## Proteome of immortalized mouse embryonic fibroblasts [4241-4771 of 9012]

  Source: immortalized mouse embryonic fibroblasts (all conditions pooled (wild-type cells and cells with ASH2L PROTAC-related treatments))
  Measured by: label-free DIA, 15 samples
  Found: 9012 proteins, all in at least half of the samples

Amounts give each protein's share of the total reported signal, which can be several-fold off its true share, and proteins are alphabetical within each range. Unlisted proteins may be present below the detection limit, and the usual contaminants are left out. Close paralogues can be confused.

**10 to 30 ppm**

| symbol | description |
| --- | --- |
| Aamdc | Mth938 domain-containing protein |
| Aarsd1 | Alanyl-tRNA editing protein Aarsd1 |
| Abi2 | Abl interactor 2 |
| Acox1 | Peroxisomal acyl-coenzyme A oxidase 1 |
| Add1 | Alpha-adducin |
| Adgre5 | Adhesion G protein-coupled receptor E5 |
| Adgrg6 | Adhesion G-protein coupled receptor G6 |
| Aebp1 | Adipocyte enhancer-binding protein 1 |
| Agpat1 | 1-acyl-sn-glycerol-3-phosphate acyltransferase alpha |
| Amdhd2 | N-acetylglucosamine-6-phosphate deacetylase |
| Anapc7 | Anaphase-promoting complex subunit 7 |
| Ankrd44 | Serine/threonine-protein phosphatase 6 regulatory ankyrin repeat subunit B |
| Ankrd46 | Ankyrin repeat domain-containing protein 46 |
| Anks1a | Ankyrin repeat and SAM domain-containing protein 1A |
| Antxr1 | Anthrax toxin receptor 1 |
| Antxr2 | Anthrax toxin receptor 2 |
| Ap4b1 | AP-4 complex subunit beta-1 |
| Apaf1 | Apoptotic protease-activating factor 1 |
| Apbb2 | Amyloid beta precursor protein binding family B member 2 |
| Aph1a | Gamma-secretase subunit APH-1A |
| Arhgap21 | Rho GTPase-activating protein 21 |
| Arhgef11 | Rho guanine nucleotide exchange factor 11 |
| Arhgef40 | Rho guanine nucleotide exchange factor 40 |
| Arid4b | AT-rich interactive domain-containing protein 4B |
| Arl6 | ADP-ribosylation factor-like protein 6 |
| Armc8 | Armadillo repeat-containing protein 8 |
| Armt1 | Damage-control phosphatase ARMT1 |
| Asap2 | Arf-GAP with SH3 domain, ANK repeat and PH domain-containing protein 2 |
| Aspn | Asporin |
| Atf7ip | Activating transcription factor 7-interacting protein 1 |
| Atg2b | Autophagy-related protein 2 homolog B |
| Auh | Methylglutaconyl-CoA hydratase, mitochondrial |
| Banp | Protein BANP |
| Bcl2l1 | Bcl-2-like protein 1 |
| Bcl2l13 | Bcl-2-like protein 13 |
| Bcl9l | B-cell CLL/lymphoma 9-like protein |
| Bclaf3 | BCLAF1 and THRAP3 family member 3 |
| Bltp3b | Bridge-like lipid transfer protein family member 3B |
| Bmi1 | Polycomb complex protein BMI-1 |
| Bnip3l | BCL2/adenovirus E1B 19 kDa protein-interacting protein 3-like |
| Bphl | Serine hydrolase BPHL |
| Bptf | Bromodomain PHD finger transcription factor |
| Braf | Serine/threonine-protein kinase B-raf |
| Brd1 | Bromodomain-containing protein 1 |
| Brwd3 | Bromodomain and WD repeat-containing protein 3 |
| Btaf1 | B-TFIID TATA-box binding protein associated factor 1 |
| C1galt1 | Glycoprotein-N-acetylgalactosamine 3-beta-galactosyltransferase 1 |
| C4b | Complement C4-B |
| Cab39l | Calcium-binding protein 39-like |
| Capn7 | Calpain-7 |
| Carnmt1 | Carnosine N-methyltransferase |
| Cbl | E3 ubiquitin-protein ligase CBL |
| Ccdc127 | Coiled-coil domain-containing protein 127 |
| Ccdc149 | Coiled-coil domain containing 149 |
| Ccdc43 | Coiled-coil domain-containing protein 43 |
| Ccdc50 | Coiled-coil domain-containing protein 50 |
| Ccdc86 | Coiled-coil domain-containing protein 86 |
| Ccn1 | CCN family member 1 |
| Ccnd3 | G1/S-specific cyclin-D3 |
| Cdca8 | Borealin |
| Cdk17 | Cyclin-dependent kinase 17 |
| Cdk5rap3 | CDK5 regulatory subunit-associated protein 3 |
| Cdk6 | Cyclin-dependent kinase 6 |
| Cdyl | Chromodomain Y-like protein |
| Cebpz | CCAAT/enhancer-binding protein zeta |
| Celf2 | CUGBP Elav-like family member 2 |
| Cercam | Inactive glycosyltransferase 25 family member 3 |
| Cetn2 | Centrin-2 |
| Cfap20 | Cilia- and flagella-associated protein 20 |
| Cggbp1 | CGG triplet repeat-binding protein 1 |
| Cgref1 | Cell growth regulator with EF hand domain protein 1 |
| Chd3 | Chromodomain helicase DNA binding protein 3 |
| Chid1 | Chitinase domain-containing protein 1 |
| Chm | Rab proteins geranylgeranyltransferase component A 1 |
| Cirbp | Cold-inducible RNA-binding protein |
| Cmc2 | COX assembly mitochondrial protein 2 homolog |
| Cnot11 | CCR4-NOT transcription complex subunit 11 |
| Cnot4 | CCR4-NOT transcription complex subunit 4 |
| Cnot6 | CCR4-NOT transcription complex subunit 6 |
| Cnot8 | CCR4-NOT transcription complex subunit 8 |
| Coa7 | Cytochrome c oxidase assembly factor 7 |
| Col18a1 | Collagen alpha-1(XVIII) chain |
| Cpne2 | Copine-2 |
| Cr1l | Complement component receptor 1-like protein |
| Crbn | Protein cereblon |
| Creb1 | Cyclic AMP-responsive element-binding protein 1 |
| Creld1 | Protein disulfide isomerase Creld1 |
| Crlf3 | Cytokine receptor-like factor 3 |
| Crnkl1 | Crooked neck-like protein 1 |
| Cryz | Quinone oxidoreductase |
| Cspg4 | Chondroitin sulfate proteoglycan 4 |
| Cwc22 | Pre-mRNA-splicing factor CWC22 homolog |
| Daam2 | Disheveled-associated activator of morphogenesis 2 |
| Dab2ip | Disabled homolog 2-interacting protein |
| Dbr1 | Lariat debranching enzyme |
| Dcxr | L-xylulose reductase |
| Ddias | DNA damage-induced apoptosis suppressor protein |
| Ddr2 | Discoidin domain-containing receptor 2 |
| Ddx51 | ATP-dependent RNA helicase DDX51 |
| Def8 | Differentially expressed in FDCP 8 |
| Dhrs11 | Dehydrogenase/reductase SDR family member 11 |
| Dhx34 | Probable ATP-dependent RNA helicase DHX34 |
| Diaph2 | Protein diaphanous homolog 2 |
| Dkk3 | Dickkopf-related protein 3 |
| Dlc1 | Rho GTPase-activating protein 7 |
| Dlg3 | Disks large homolog 3 |
| Dmac2l | ATP synthase subunit s, mitochondrial |
| Dmxl2 | DmX-like protein 2 |
| Dnaaf10 | Dynein axonemal assembly factor 10 |
| Dnajc14 | DnaJ homolog subfamily C member 14 |
| Dnajc16 | DnaJ homolog subfamily C member 16 |
| Dnajc24 | DnaJ homolog subfamily C member 24 |
| Dph6 | Diphthine--ammonia ligase |
| Dpp8 | Dipeptidyl peptidase 8 |
| Drap1 | Dr1-associated corepressor |
| Dtnbp1 | Dysbindin |
| Dus3l | tRNA-dihydrouridine(47) synthase [NAD(P)(+)]-like |
| Dusp14 | Dual specificity protein phosphatase 14 |
| Edc3 | Enhancer of mRNA-decapping protein 3 |
| Eif5a2 | Eukaryotic translation initiation factor 5A-2 |
| Elovl1 | Very long chain fatty acid elongase 1 |
| Elovl5 | Very long chain fatty acid elongase 5 |
| Ep400 | E1A-binding protein p400 |
| Epm2aip1 | EPM2A-interacting protein 1 |
| Epn1 | Epsin-1 |
| Erap1 | Endoplasmic reticulum aminopeptidase 1 |
| Ercc2 | General transcription and DNA repair factor IIH helicase subunit XPD |
| Erf | ETS domain-containing transcription factor ERF |
| Erlin1 | Erlin-1 |
| Exoc6b | Exocyst complex component 6B |
| Exosc1 | Exosome complex component CSL4 |
| Exosc7 | Exosome complex exonuclease RRP42 |
| Eya3 | Protein phosphatase EYA3 |
| Faim | Fas apoptotic inhibitory molecule 1 |
| Fam107b | Protein FAM107B |
| Fam168a | Protein FAM168A |
| Fam193a | Protein FAM193A |
| Fbxl15 | F-box/LRR-repeat protein 15 |
| Fbxl20 | F-box/LRR-repeat protein 20 |
| Fkbp14 | Peptidyl-prolyl cis-trans isomerase FKBP14 |
| Fkbp15 | FK506-binding protein 15 |
| Fosl2 | Fos-related antigen 2 |
| Foxo1 | Forkhead box protein O1 |
| Foxp1 | Forkhead box protein P1 |
| Frg1 | Protein FRG1 |
| Fyco1 | FYVE and coiled-coil domain-containing protein 1 |
| Gab1 | GRB2-associated-binding protein 1 |
| Galnt18 | Polypeptide N-acetylgalactosaminyltransferase 18 |
| Gap43 | Neuromodulin |
| Gatad2a | Transcriptional repressor p66 alpha |
| Gcdh | Glutaryl-CoA dehydrogenase, mitochondrial |
| Get1 | Guided entry of tail-anchored proteins factor 1 |
| Gfer | FAD-linked sulfhydryl oxidase ALR |
| Ggh | Gamma-glutamyl hydrolase |
| Glmn | Glomulin |
| Glrx2 | Glutaredoxin-2, mitochondrial |
| Glyr1 | Cytokine-like nuclear factor N-PAC |
| Gm2a | Ganglioside GM2 activator |
| Gm56451 | Predicted gene, 56451 |
| Gm58354 | Predicted gene, 58354 |
| Gosr2 | Golgi SNAP receptor complex member 2 |
| Gpalpp1 | GPALPP motifs-containing protein 1 |
| Gpatch11 | G patch domain-containing protein 11 |
| Gpbp1 | Vasculin |
| Gpc1 | Glypican-1 |
| Gpn1 | GPN-loop GTPase 1 |
| Gpr180 | Integral membrane protein GPR180 |
| Grk6 | G protein-coupled receptor kinase 6 |
| Gstz1 | Maleylacetoacetate isomerase |
| Gtf2a1 | Transcription initiation factor IIA subunit 1 |
| Gtf2b | Transcription initiation factor IIB |
| H1f10 | H1.10 linker histone |
| Haus6 | HAUS augmin-like complex, subunit 6 |
| Hdac4 | Histone deacetylase 4 |
| Heatr5a | HEAT repeat-containing protein 5A |
| Heatr6 | HEAT repeat-containing protein 6 |
| Herc2 | E3 ubiquitin-protein ligase HERC2 |
| Hjurp | Holliday junction recognition protein |
| Hltf | Helicase-like transcription factor |
| Hmgn2 | Non-histone chromosomal protein HMG-17 |
| Htatip2 | Protein HTATIP2 |
| Ifi30 | Gamma-interferon-inducible lysosomal thiol reductase |
| Igsf10 | Immunoglobulin superfamily member 10 |
| Igsf3 | Immunoglobulin superfamily member 3 |
| Inhba | Inhibin beta A chain |
| Inip | SOSS complex subunit C |
| Ints1 | Integrator complex subunit 1 |
| IntS13 | Integrator complex subunit 13 |
| Ints3 | Integrator complex subunit 3 |
| Irf2bp2 | Interferon regulatory factor 2-binding protein 2 |
| Irf3 | Interferon regulatory factor 3 |
| Itm2b | Integral membrane protein 2B |
| Jade3 | Protein Jade-3 |
| Junb | Transcription factor JunB |
| Kat6b | Histone acetyltransferase KAT6B |
| Kat8 | Histone acetyltransferase KAT8 |
| Katnal1 | Katanin p60 ATPase-containing subunit A-like 1 |
| Kcmf1 | E3 ubiquitin-protein ligase KCMF1 |
| Kctd12 | BTB/POZ domain-containing protein KCTD12 |
| Kdelr3 | ER lumen protein-retaining receptor 3 |
| Kif16b | Kinesin-like protein KIF16B |
| Kifc3 | Kinesin-like protein KIFC3 |
| Klc3 | Kinesin light chain 3 |
| Kmt2d | Histone-lysine N-methyltransferase 2D |
| Kras | GTPase KRas |
| Lage3 | EKC/KEOPS complex subunit Lage3 |
| Lcmt1 | Leucine carboxyl methyltransferase 1 |
| Lcp1 | Plastin-2 |
| Ldlr | Low-density lipoprotein receptor |
| Lemd2 | LEM domain-containing protein 2 |
| Lgalsl | Galectin-related protein |
| Lig3 | DNA ligase 3 |
| Limd1 | LIM domain-containing protein 1 |
| Limd2 | LIM domain-containing protein 2 |
| Llgl1 | Lethal(2) giant larvae protein homolog 1 |
| Lmf1 | Lipase maturation factor 1 |
| Loxl2 | Lysyl oxidase homolog 2 |
| Lrch3 | DISP complex protein LRCH3 |
| Lrrc20 | Leucine-rich repeat-containing protein 20 |
| Lrrc8d | Volume-regulated anion channel subunit LRRC8D |
| Lrrk1 | Leucine-rich repeat serine/threonine-protein kinase 1 |
| LRWD1 | Leucine-rich repeat and WD repeat-containing protein 1 |
| Ltv1 | Protein LTV1 homolog |
| Ly6a | Lymphocyte antigen 6A-2/6E-1 |
| Mad1l1 | Mitotic spindle assembly checkpoint protein MAD1 |
| Mad2l1bp | MAD2L1-binding protein |
| Maea | E3 ubiquitin-protein transferase MAEA |
| Map3k7 | Mitogen-activated protein kinase kinase kinase 7 |
| Mapre2 | Microtubule-associated protein RP/EB family member 2 |
| Mark2 | Serine/threonine-protein kinase MARK2 |
| Mccc2 | Methylcrotonoyl-CoA carboxylase beta chain, mitochondrial |
| Med13 | Mediator of RNA polymerase II transcription subunit 13 |
| Mettl15 | 12S rRNA N(4)-cytidine methyltransferase METTL15 |
| Mettl21A | Protein N-lysine methyltransferase METTL21A |
| Mfn2 | Mitofusin-2 |
| Micu1 | Calcium uptake protein 1, mitochondrial |
| Mindy1 | Ubiquitin carboxyl-terminal hydrolase MINDY-1 |
| Mllt11 | Protein AF1q |
| Mlst8 | Target of rapamycin complex subunit LST8 |
| Mob3a | MOB kinase activator 3A |
| Mon1b | Vacuolar fusion protein MON1 homolog B |
| Morf4l2 | Mortality factor 4-like protein 2 |
| Mphosph10 | U3 small nucleolar ribonucleoprotein protein MPP10 |
| Mpv17 | Mitochondrial inner membrane protein Mpv17 |
| Mre11 | Double-strand break repair protein MRE11 |
| Mrpl1 | Large ribosomal subunit protein uL1m |
| Mrpl14 | Large ribosomal subunit protein uL14m |
| Mrpl15 | Large ribosomal subunit protein uL15m |
| Mrpl18 | Large ribosomal subunit protein uL18m |
| Mrpl28 | Large ribosomal subunit protein bL28m |
| Mrpl30 | Large ribosomal subunit protein uL30m |
| Mrpl33 | Large ribosomal subunit protein bL33m |
| Mrpl34 | Large ribosomal subunit protein bL34m |
| Mrpl43 | Large ribosomal subunit protein mL43 |
| Mrpl45 | Large ribosomal subunit protein mL45 |
| Mrpl47 | Large ribosomal subunit protein uL29m |
| Mrpl50 | Large ribosomal subunit protein mL50 |
| Mrpl52 | Large ribosomal subunit protein mL52 |
| Mrpl54 | Large ribosomal subunit protein mL54 |
| Mrps12 | Small ribosomal subunit protein uS12m |
| Mrps18c | Small ribosomal subunit protein bS18m |
| Mrps25 | Small ribosomal subunit protein mS25 |
| Mrrf | Ribosome-recycling factor, mitochondrial |
| Msh2 | DNA mismatch repair protein Msh2 |
| Msra | Mitochondrial peptide methionine sulfoxide reductase |
| mt-Nd2 | NADH-ubiquinone oxidoreductase chain 2 |
| Mthfr | Methylenetetrahydrofolate reductase (NADPH) |
| Mthfsd | Methenyltetrahydrofolate synthase domain-containing protein |
| Mtmr2 | Phosphatidylinositol-3,5-bisphosphate 3-phosphatase MTMR2 |
| Mtss2 | Protein MTSS 2 |
| Mxra7 | Matrix-remodeling-associated protein 7 |
| Naa16 | N-alpha-acetyltransferase 16, NatA auxiliary subunit |
| Naa38 | N-alpha-acetyltransferase 38, NatC auxiliary subunit |
| Naa40 | N-alpha-acetyltransferase 40 |
| Nab2 | NGFI-A-binding protein 2 |
| Nadk2 | NAD kinase 2, mitochondrial |
| Nagpa | N-acetylglucosamine-1-phosphodiester alpha-N-acetylglucosaminidase |
| Ncoa2 | Nuclear receptor coactivator 2 |
| Ncoa7 | Nuclear receptor coactivator 7 |
| Ndst1 | Bifunctional heparan sulfate N-deacetylase/N-sulfotransferase 1 |
| Nelfa | Negative elongation factor A |
| Nf1 | Neurofibromin |
| Nfil3 | Nuclear factor interleukin-3-regulated protein |
| Nfyc | Nuclear transcription factor Y subunit gamma |
| Ngdn | Neuroguidin |
| Nid2 | Nidogen-2 |
| Nkrf | NF-kappa-B-repressing factor |
| Nle1 | Notchless protein homolog 1 |
| Nmral1 | NmrA-like family domain-containing protein 1 |
| Nmt2 | Glycylpeptide N-tetradecanoyltransferase 2 |
| Noc3l | Nucleolar complex protein 3 homolog |
| Nol9 | Polynucleotide 5'-hydroxyl-kinase NOL9 |
| Notch2 | Neurogenic locus notch homolog protein 2 |
| Npepl1 | Probable aminopeptidase NPEPL1 |
| Nqo2 | Ribosyldihydronicotinamide dehydrogenase [quinone] |
| Nsmce1 | Non-structural maintenance of chromosomes element 1 homolog |
| Nt5dc2 | 5'-nucleotidase domain containing 2 |
| Ntaq1 | Protein N-terminal glutamine amidohydrolase |
| Nudt19 | Acyl-coenzyme A diphosphatase NUDT19 |
| Ogdhl | 2-oxoglutarate dehydrogenase-like, mitochondrial |
| Ogfod1 | Prolyl 3-hydroxylase OGFOD1 |
| Osbpl5 | Oxysterol-binding protein-related protein 5 |
| Osgep | tRNA N6-adenosine threonylcarbamoyltransferase |
| Oxsm | 3-oxoacyl-[acyl-carrier-protein] synthase, mitochondrial |
| Pacsin3 | Protein kinase C and casein kinase II substrate protein 3 |
| Pafah2 | Platelet-activating factor acetylhydrolase 2, cytoplasmic |
| Parg | Poly(ADP-ribose) glycohydrolase |
| Pcdhgb1 | Protocadherin gamma B1 |
| Pcdhgc3 | Protocadherin gamma-C3 |
| Pcyt1b | Choline-phosphate cytidylyltransferase B |
| Pdpk1 | 3-phosphoinositide-dependent protein kinase 1 |
| Pex16 | Peroxisomal membrane protein PEX16 |
| Phax | Phosphorylated adapter RNA export protein |
| Phf10 | PHD finger protein 10 |
| Phf14 | PHD finger protein 14 |
| Phf21a | PHD finger protein 21A |
| Phf3 | PHD finger protein 3 |
| Phkb | Phosphorylase b kinase regulatory subunit beta |
| Phlda1 | Pleckstrin homology-like domain family A member 1 |
| Pi4k2b | Phosphatidylinositol 4-kinase type 2-beta |
| Pigu | GPI-anchor transamidase component PIGU |
| Pik3c3 | Phosphatidylinositol 3-kinase catalytic subunit type 3 |
| Pip4k2b | Phosphatidylinositol 5-phosphate 4-kinase type-2 beta |
| Pkp4 | Plakophilin-4 |
| Plekhf1 | Pleckstrin homology domain-containing family F member 1 |
| Plekhm1 | Pleckstrin homology domain-containing family M member 1 |
| Pml | Protein PML |
| Pole | DNA polymerase epsilon catalytic subunit A |
| Polg | DNA polymerase subunit gamma-1 |
| Polg2 | DNA polymerase subunit gamma-2 |
| Ppcs | Phosphopantothenate--cysteine ligase |
| Ppm1f | Protein phosphatase 1F |
| Ppox | Protoporphyrinogen oxidase |
| Ppp4r3a | Serine/threonine-protein phosphatase 4 regulatory subunit 3A |
| Ppp6r1 | Serine/threonine-protein phosphatase 6 regulatory subunit 1 |
| Prmt7 | Protein arginine N-methyltransferase 7 |
| Psmg3 | Proteasome assembly chaperone 3 |
| Psmg4 | Proteasome assembly chaperone 4 |
| Pstk | L-seryl-tRNA(Sec) kinase |
| Pter | N-acetyltaurine hydrolase |
| Ptgis | Prostacyclin synthase |
| Ptgr2 | Prostaglandin reductase 2 |
| Ptpn14 | Tyrosine-protein phosphatase non-receptor type 14 |
| Ptpn2 | Tyrosine-protein phosphatase non-receptor type 2 |
| Ptpn21 | Tyrosine-protein phosphatase non-receptor type 21 |
| Ptpn9 | Tyrosine-protein phosphatase non-receptor type 9 |
| Ptprg | Receptor-type tyrosine-protein phosphatase gamma |
| Ptrh1 | Probable peptidyl-tRNA hydrolase |
| Pum2 | Pumilio homolog 2 |
| Q3TQI7 | Splicing factor C9orf78 homolog |
| Q8C5K5 | Uncharacterized protein CXorf38 homolog |
| Q9CRC3 | UPF0235 protein C15orf40 homolog |
| Qrich1 | Transcriptional regulator QRICH1 |
| Qtrt2 | Queuine tRNA-ribosyltransferase accessory subunit 2 |
| R3hdm1 | R3H domain containing 1 |
| Rab3b | Ras-related protein Rab-3B |
| Rab6b | Ras-related protein Rab-6B |
| Rabepk | Rab9 effector protein with kelch motifs |
| Ralgapa1 | Ral GTPase-activating protein subunit alpha-1 |
| Ramac | RNA guanine-N7 methyltransferase activating subunit |
| Ranbp10 | Ran-binding protein 10 |
| Rassf8 | Ras association domain-containing protein 8 |
| Rbbp6 | E3 ubiquitin-protein ligase RBBP6 |
| Rbm27 | RNA-binding protein 27 |
| Rbm34 | RNA-binding protein 34 |
| Rbm7 | RNA-binding protein 7 |
| Rbpms2 | RNA-binding protein with multiple splicing 2 |
| Rbsn | Rabenosyn-5 |
| Rcbtb2 | RCC1 and BTB domain-containing protein 2 |
| Rcl1 | RNA 3'-terminal phosphate cyclase-like protein |
| Rcor1 | REST corepressor 1 |
| Rdh10 | Retinol dehydrogenase 10 |
| Repin1 | DNA-binding protein REPIN1 |
| Rfc3 | Replication factor C subunit 3 |
| Rfc5 | Replication factor C subunit 5 |
| Rfk | Riboflavin kinase |
| Rftn1 | Raftlin |
| Rgl3 | Ral guanine nucleotide dissociation stimulator-like 3 |
| Rhbdd1 | Rhomboid-related protein 4 |
| Rigi | Antiviral innate immune response receptor RIG-I |
| Rimoc1 | RAB7A-interacting MON1-CCZ1 complex subunit 1 |
| Rint1 | RAD50-interacting protein 1 |
| Riok3 | Serine/threonine-protein kinase RIO3 |
| Rnf181 | E3 ubiquitin-protein ligase RNF181 |
| Rnf40 | E3 ubiquitin-protein ligase BRE1B |
| Rpp40 | Ribonuclease P protein subunit p40 |
| Rps19bp1 | Active regulator of SIRT1 |
| Rps6kc1 | Ribosomal protein S6 kinase delta-1 |
| Scaf1 | Splicing factor, arginine/serine-rich 19 |
| Scaf4 | SR-related and CTD-associated factor 4 |
| Scara3 | Scavenger receptor class A member 3 |
| Scd2 | Stearoyl-CoA desaturase 2 |
| Scnm1 | Sodium channel modifier 1 |
| Scrn2 | Secernin-2 |
| Sec22a | Vesicle-trafficking protein SEC22a |
| Selenok | Selenoprotein K |
| Senp7 | Sentrin-specific protease 7 |
| Serf2 | Small EDRK-rich factor 2 |
| Sgcb | Beta-sarcoglycan |
| Sgpp1 | Sphingosine-1-phosphate phosphatase 1 |
| Sgsh | Heparan N-sulfatase |
| Shcbp1 | SHC SH2 domain-binding protein 1 |
| Shisa4 | Protein shisa-4 |
| Sil1 | Nucleotide exchange factor SIL1 |
| Sirt2 | NAD-dependent protein deacetylase sirtuin-2 |
| Ska3 | SKA complex subunit 3 |
| Slain2 | SLAIN motif-containing protein 2 |
| Slc12a2 | Solute carrier family 12 member 2 |
| Slc1a6 | Excitatory amino acid transporter 4 |
| Slc23a2 | Solute carrier family 23 member 2 |
| Slc25a16 | Solute carrier family 25 member 16 |
| Slc29a1 | Equilibrative nucleoside transporter 1 |
| Slc33a1 | Acetyl-coenzyme A transporter 1 |
| Slc35b1 | Solute carrier family 35 member B1 |
| Slc38a10 | Solute carrier family 38 member 10 |
| Slc7a6os | Probable RNA polymerase II nuclear localization protein SLC7A6OS |
| Slc9a1 | Sodium/hydrogen exchanger 1 |
| Smap2 | Stromal membrane-associated protein 2 |
| Smcr8 | Guanine nucleotide exchange protein SMCR8 |
| Smpd2 | Sphingomyelin phosphodiesterase 2 |
| Snapin | SNARE-associated protein Snapin |
| Snx8 | Sorting nexin-8 |
| Spc25 | Kinetochore protein Spc25 |
| Spg21 | Maspardin |
| Spred2 | Sprouty-related, EVH1 domain-containing protein 2 |
| Spryd4 | SPRY domain-containing protein 4 |
| Srd5a3 | Polyprenal reductase |
| Srek1 | Splicing regulatory glutamine/lysine-rich protein 1 |
| Stag1 | Cohesin subunit SA-1 |
| Stambpl1 | AMSH-like protease |
| Stard7 | StAR-related lipid transfer protein 7, mitochondrial |
| Stat1 | Signal transducer and activator of transcription 1 |
| Stat5a | Signal transducer and activator of transcription 5A |
| Stim2 | Stromal interaction molecule 2 |
| Sting1 | Stimulator of interferon genes protein |
| Strip1 | Striatin-interacting protein 1 |
| Stx18 | Syntaxin-18 |
| Stx4 | Syntaxin-4 |
| Stxbp3 | Syntaxin-binding protein 3 |
| Suco | SUN domain-containing ossification factor |
| Sugp1 | SURP and G-patch domain-containing protein 1 |
| Sulf1 | Extracellular sulfatase Sulf-1 |
| Supt4h1a/Supt4h1b | Transcription elongation factor SPT4-A |
| Surf1 | Surfeit locus protein 1 |
| Surf6 | Surfeit locus protein 6 |
| Syk | Tyrosine-protein kinase SYK |
| Syne1 | Nesprin-1 |
| Szrd1 | SUZ RNA-binding domain-containing |
| Tacc3 | Transforming acidic coiled-coil-containing protein 3 |
| Taf1a | TATA box-binding protein-associated factor RNA polymerase I subunit A |
| Taf1b | TATA box-binding protein-associated factor RNA polymerase I subunit B |
| Tbc1d22a | TBC1 domain family member 22A |
| Tbc1d2b | TBC1 domain family member 2B |
| Tbrg4 | FAST kinase domain-containing protein 4 |
| Tbx15 | T-box transcription factor TBX15 |
| Tbx3 | T-box transcription factor TBX3 |
| Tcf3 | Transcription factor E2-alpha |
| Tcp11l1 | T-complex protein 11-like protein 1 |
| Tead3 | Transcriptional enhancer factor TEF-5 |
| Tgs1 | Trimethylguanosine synthase |
| Thoc7 | THO complex subunit 7 homolog |
| Timm17a | Mitochondrial import inner membrane translocase subunit Tim17-A |
| Timm17b | Mitochondrial import inner membrane translocase subunit Tim17-B |
| Timm29 | Mitochondrial import inner membrane translocase subunit Tim29 |
| Tjap1 | Tight junction-associated protein 1 |
| Tmcc3 | Transmembrane and coiled-coil domain protein 3 |
| Tmem201 | Transmembrane protein 201 |
| Tmem87b | Transmembrane protein 87B |
| Tnk2 | Activated CDC42 kinase 1 |
| Tns2 | Tensin-2 |
| Tp53bp1 | TP53-binding protein 1 |
| Tpbg | Trophoblast glycoprotein |
| Tpd52l1 | Tumor protein D53 |
| Tram2 | Translocating chain-associated membrane protein 2 |
| Trim12c | Tripartite motif-containing 12C |
| Trim3 | Tripartite motif-containing protein 3 |
| Trim33 | E3 ubiquitin-protein ligase TRIM33 |
| Trim35 | E3 ubiquitin-protein ligase TRIM35 |
| Trim44 | Tripartite motif-containing protein 44 |
| Trmt1l | tRNA (guanine(27)-N(2))-dimethyltransferase |
| Trmt5 | tRNA (guanine(37)-N(1))-methyltransferase |
| Trmt61a | tRNA (adenine(58)-N(1))-methyltransferase catalytic subunit TRMT61A |
| Trmu | Mitochondrial tRNA-specific 2-thiouridylase 1 |
| Tsc2 | Tuberin |
| Tsen15 | tRNA-splicing endonuclease subunit Sen15 |
| Tsen54 | tRNA-splicing endonuclease subunit Sen54 |
| Tspyl1 | Testis-specific Y-encoded-like protein 1 |
| Tsr2 | Pre-rRNA-processing protein TSR2 homolog |
| Ttf2 | Transcription termination factor 2 |
| Txlng | Gamma-taxilin |
| Txnrd2 | Thioredoxin reductase 2, mitochondrial |
| Tyms | Thymidylate synthase |
| Ubap1 | Ubiquitin-associated protein 1 |
| Ube2a | Ubiquitin-conjugating enzyme E2 A |
| Ube2q1 | Ubiquitin-conjugating enzyme E2 Q1 |
| Ubr5 | E3 ubiquitin-protein ligase UBR5 |
| Ubxn7 | UBX domain-containing protein 7 |
| Unc119b | Protein unc-119 homolog B |
| Unc5c | Netrin receptor UNC5C |
| Urm1 | Ubiquitin-related modifier 1 |
| Use1 | Vesicle transport protein USE1 |
| Usp28 | Ubiquitin carboxyl-terminal hydrolase 28 |
| Usp8 | Ubiquitin carboxyl-terminal hydrolase 8 |
| Vcf1 | VCP nuclear cofactor family member 1 |
| Vcpip1 | Deubiquitinating protein VCPIP1 |
| Vipas39 | Spermatogenesis-defective protein 39 homolog |
| Vma22 | Vacuolar ATPase assembly protein VMA22 |
| Vps11 | Vacuolar protein sorting-associated protein 11 homolog |
| Vps13d | Vacuolar protein sorting 13D |
| Vps16 | Vacuolar protein sorting-associated protein 16 homolog |
| Vps37b | Vacuolar protein sorting-associated protein 37B |
| Wars2 | Tryptophan--tRNA ligase, mitochondrial |
| Wbp4 | WW domain-binding protein 4 |
| Wdfy3 | WD repeat and FYVE domain-containing protein 3 |
| Wdr26 | WD repeat-containing protein 26 |
| Wdr47 | WD repeat-containing protein 47 |
| Wdr53 | WD repeat-containing protein 53 |
| Wdr91 | WD repeat-containing protein 91 |
| Wwtr1 | WW domain-containing transcription regulator protein 1 |
| Yes1 | Tyrosine-protein kinase Yes |
| Zc3h14 | Zinc finger CCCH domain-containing protein 14 |
| Zc3h4 | Zinc finger CCCH domain-containing protein 4 |
| Zdhhc17 | Palmitoyltransferase ZDHHC17 |
| Zfp644 | Zinc finger protein 644 |
| Zfp91 | E3 ubiquitin-protein ligase ZFP91 |
| Zfyve16 | Zinc finger FYVE domain-containing protein 16 |
| Zhx2 | Zinc fingers and homeoboxes protein 2 |
| Zmat2 | Zinc finger matrin-type protein 2 |
| Zmiz1 | Zinc finger MIZ domain-containing protein 1 |
| Zmym4 | Zinc finger MYM-type protein 4 |
| Znf346 | Zinc finger protein 346 |